# SCO0722, Beta-phosphoglucomutase in Streptomyces coelicolor

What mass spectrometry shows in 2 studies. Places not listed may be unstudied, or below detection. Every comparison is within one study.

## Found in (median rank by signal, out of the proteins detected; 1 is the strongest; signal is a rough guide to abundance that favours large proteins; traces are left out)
  cultured cells — rank 960 of 2000 (2 studies, 900 to 1000)

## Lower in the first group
  strain 2H1I vs wild type [Streptomyces coelicolor colonies grown on SFM agar]: 2.4x (n=3)
  strain 9H1A vs wild type [Streptomyces coelicolor colonies grown on SFM agar]: 3.4x (n=3)